# ycjF – UPF0283 membrane protein YcjF in Escherichia coli

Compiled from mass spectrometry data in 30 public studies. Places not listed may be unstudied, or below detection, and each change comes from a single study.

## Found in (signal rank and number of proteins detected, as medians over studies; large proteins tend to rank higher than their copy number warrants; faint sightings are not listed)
  cultured cells — #1400 of 2300 (18 studies, middle half 1300 to 1600)
  cultured cells (Escherichia coli with Escherichia virus T7) — #1500 of 2700 (1 study)
  cultured cells (Escherichia coli with Escherichia phage hildybeyeler) — #1500 of 2400 (1 study)
  biofilm — #1600 of 2400 (1 study)

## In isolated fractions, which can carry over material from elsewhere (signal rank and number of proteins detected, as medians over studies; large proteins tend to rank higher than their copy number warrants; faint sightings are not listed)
  cultured cells, membranes — #240 of 1300 (1 study)
  cultured cells, membrane vesicles, gradient fraction 4 — #550 of 2000 (1 study)

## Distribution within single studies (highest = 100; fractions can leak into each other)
  fractions of cultured cells: membrane vesicles, gradient fraction 4 100, membrane vesicles, gradient fraction 3 91, membrane vesicles, gradient fraction 5 83, membrane vesicles, gradient fraction 6 64, down to membrane vesicles 28
  fractions of cultured cells: Tris/Triton X-100-soluble fraction 100, Tris/SDS-soluble fraction 33

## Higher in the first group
  Escherichia coli MG1655 cells grown in LB | dnaKJ deletion vs wild type | 26-fold (n=2)
  Escherichia coli MG1655 cells grown in LB | dnaKJ and lon deletion vs wild type | 33-fold (n=2)
  Escherichia coli BW25113 cultures | CP4-57 prophage deletion vs wild type, mid-log in LB | 1.7-fold (n=3)
  Escherichia coli BW25113 cultures | ssrA deletion vs wild type, mid-log in LB | 2-fold (n=3)
  Escherichia coli BW25113 cultures carrying the pMW118 vector | ssrA deletion vs wild type, both with pMW118 vector | 2.2-fold (n=3)
  Escherichia coli MG1655 cultures | CP4-57 prophage deletion vs wild type, mid-log in LB | 1.7-fold (n=3)
  Escherichia coli MG1655 cultures | ssrA deletion vs wild type, mid-log in LB | 1.5-fold (n=3)
  Escherichia coli K-12 cells | editing-deficient IleRS vs wild-type IleRS, both with clpB deletion and valine added | 5.2-fold (n=4)
  Escherichia coli K-12 cells | editing-deficient IleRS vs wild-type IleRS, both with clpB deletion and norvaline added | 3.5-fold (n=4)
  Escherichia coli K-12 cells | valine added vs no addition, editing-deficient IleRS with clpB deletion | 4.3-fold (n=4)
  Escherichia coli K-12 cells | norvaline added vs no addition, editing-deficient IleRS with clpB deletion | 3.1-fold (n=4); this study has 2 more such comparisons
  uropathogenic Escherichia coli CFT073 cells grown in MOPS glucose minimal medium | fur ryhB double deletion vs wild type, anaerobic growth | 1.6-fold (n=3)
  Escherichia coli K-12 DH5α cells grown in M9LB medium | early stationary phase vs exponential phase | 1.8-fold (n=3)
  Escherichia coli K-12 MG1655 cells grown in Gutnick minimal medium and nitrogen-starved for 24 h | sdsR deletion vs wild type | 1.3-fold (n=3)
  Escherichia coli K-12 MG1655 cultures | lon E240K suppressor vs rnpA49 parent, both at 40 C | 1.6-fold (n=2)

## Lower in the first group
  engineered formatotrophic Escherichia coli K4 strains carrying the mevalonate pathway plasmid | evolved K4Me1 vs K4e parental strain, during mevalonate production | 2.3-fold (n=4)
  engineered formatotrophic Escherichia coli K4 strains | evolved K4Me1 vs K4e parental strain | 2.6-fold (n=3)
  engineered formatotrophic Escherichia coli K4 strains | evolved K4Me2 vs K4e parental strain | 2.5-fold (n=3)

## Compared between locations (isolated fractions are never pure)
  Escherichia coli K-12 MG1655 cells grown in LB to early stationary phase | Tris/Triton X-100-soluble fraction vs Tris-soluble fraction | quantified only in Triton-soluble (n=3)
  Escherichia coli K-12 MG1655 cells grown in LB to early stationary phase | Tris/SDS-soluble fraction vs Tris-soluble fraction | quantified only in SDS-soluble (n=3)